## Small molecules in raw Honeoye strawberry fruit (Fragaria x ananassa)

Honeoye strawberries were bought at grocery stores, washed, and only the edible fruit was chopped, freeze-dried and ground to powder. Polar and moderately polar metabolites were then profiled by reverse-phase liquid chromatography–mass spectrometry with negative-mode ionization, which favours acids, phenolics and other compounds that readily lose a proton.

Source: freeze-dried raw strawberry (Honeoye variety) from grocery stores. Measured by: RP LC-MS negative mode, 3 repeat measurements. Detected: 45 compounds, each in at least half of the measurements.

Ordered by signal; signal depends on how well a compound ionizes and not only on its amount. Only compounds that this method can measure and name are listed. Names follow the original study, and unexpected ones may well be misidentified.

Citric acid
Aconitic acid
Catechin
Pyruvic acid
Pyroglutamic acid
Tribuloside
Salicylate glucoside
Methyl glucopyranoside
Pantothenic acid
Dihydrokaempferol
Epicatechin
Salidroside
Abscisic acid
N-Acetylmethionine
Uridine
Furaneol
FA 7:0 | detected in 2 of 3
3-Hydroxydecanoic acid
3-Hydroxyhexanoic acid
Coumaryl alcohol glucoside
Inosine
NAD+
Phosphoethanolamine
Phenylpyruvic acid
Pantoic acid
Kynurenic acid
Ethyl beta-glucopyranoside
4-Hydroxycinnamic acid
3-Methyl-2-oxopentanoic acid
Digalactosylglycerol (tentative)
Glycerol
4-Hydroxyphenylpyruvic acid | detected in 2 of 3
3-Hydroxyoctanoic acid
Coniferin
N6-Acetyllysine
N-Acetylleucine
4-Hydroxybenzoic acid
N-Acetylphenylalanine
Pinoresinol
N-Acetylvaline
Octadecanedioic acid
N-Acetyltyrosine
1-Carboxyethyltyrosine
N-Acetylisoleucine | detected in 2 of 3
N6-Carbamoylthreonyladenosine | detected in 2 of 3

Citric acid and the related tricarboxylic acid aconitic acid lead the list, consistent with the tart organic-acid profile of strawberry. The flavan-3-ols catechin and epicatechin and the caramel-like aroma compound furaneol, a hallmark of strawberry flavour, are also detected. Signal strength in electrospray depends strongly on how well each compound ionizes, so ranks between different chemical classes are only a rough guide to their relative amounts.